== Polar metabolites in primary human pulmonary artery smooth muscle cells from control donors ==

Pulmonary artery smooth muscle cells were isolated from the lungs of people without pulmonary hypertension and grown in smooth muscle growth medium with growth factors and serum. Intracellular metabolites were extracted in cold methanol and measured by hydrophilic interaction chromatography mass spectrometry against a library of authentic standards. The panel covers amino acids, nucleotides, central carbon metabolites, carnitines and cofactors.

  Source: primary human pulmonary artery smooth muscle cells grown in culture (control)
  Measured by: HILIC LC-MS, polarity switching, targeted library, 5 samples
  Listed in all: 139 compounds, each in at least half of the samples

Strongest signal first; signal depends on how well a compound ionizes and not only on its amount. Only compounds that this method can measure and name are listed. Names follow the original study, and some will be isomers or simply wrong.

  Glutamine
  Proline
  Phosphocholine
  Leucine
  Creatine
  Glutathione
  Glutamic acid
  Pantothenic acid
  Isoleucine
  Valine
  Phenylalanine
  Nicotinamide
  Glycerophosphocholine
  Lactic acid
  Arginine
  Histidine
  Pyridoxine
  Aspartic acid
  Citric acid
  Methionine
  Malic acid
  Lysine
  Acetylcarnitine
  Creatinine
  Carnitine
  Stearic acid
  Thiamine
  Betaine
  4-Methyl-2-oxopentanoic acid
  Tyrosine
  Threonine
  ATP
  Phosphocreatine
  Palmitic acid
  Hydroxyproline
  N-Acetylaspartic acid
  NAD+
  Alanine
  UDP-N-acetylglucosamine
  Serine
  Asparagine
  Acetylcholine
  Tryptophan
  2-Oxoglutaric acid
  5'-Methylthioadenosine
  Glycine
  CAR 3:0
  UDP-glucose
  2-Hydroxyglutaric acid
  Aconitic acid
  myo-Inositol
  Hypoxanthine
  3-Phosphoglyceric acid
  Glucose
  Pyruvic acid
  ADP
  Trimethyllysine
  AMP
  Succinic acid
  UTP
  N-Acetylglutamic acid
  Glyceraldehyde 3-phosphate
  Pyridoxal
  Glutathione disulfide
  Fructose
  Fumaric acid
  Xanthine
  GABA
  CAR 4:0
  S-Adenosylhomocysteine
  Allantoin
  Sorbitol
  Taurine
  Methionine sulfoxide
  N-Acetylmethionine
  Fructose 1,6-bisphosphate
  Glycerol 3-phosphate
  S-Adenosylmethionine
  Phosphoserine
  UDP
  Phosphoethanolamine
  CTP
  beta-Alanine
  Aminoadipic acid
  Citrulline
  Ornithine
  UDP-glucuronic acid
  GTP
  CDP-choline
  Uric acid
  Glycerol
  N-Acetylalanine
  Carnosine
  Ribitol
  Oleic acid
  Glucose 6-phosphate
  Glucuronic acid
  1-Methyladenosine
  Pseudouridine
  NADH
  GDP
  CDP
  Cystathionine
  Glyceric acid
  Phosphoenolpyruvic acid
  UMP
  Choline
  Dihydroxyacetone phosphate
  Glucose 1-phosphate
  3-Hydroxybutyric acid
  Acetylglutamine
  Carbamoylaspartic acid
  Glucaric acid
  CDP-ethanolamine
  Kynurenine
  Cystine
  NADPH
  CoA
  2-Hydroxybutyric acid
  Inosine
  Argininosuccinic acid
  NADP+
  O-Acetylserine
  GDP-mannose
  GMP
  CMP
  Sedoheptulose 7-phosphate
  Guanidoacetic acid
  Ribose 5-phosphate
  Cytidine
  Uridine
  Hypotaurine
  IMP
  Thymidine
  FAD
  Xanthosine
  Orotic acid
  Deoxycytidine
  dTMP

Amino acids lead the list, with glutamine, proline, leucine and glutamate near the top, alongside phosphocholine, creatine and glutathione, as expected for actively growing cells in nutrient-rich medium. Vitamins supplied by the medium, such as pantothenic acid and pyridoxine, also rank high. Signal intensity depends on how well each compound ionizes, so rank is only a rough guide to amount across different metabolites.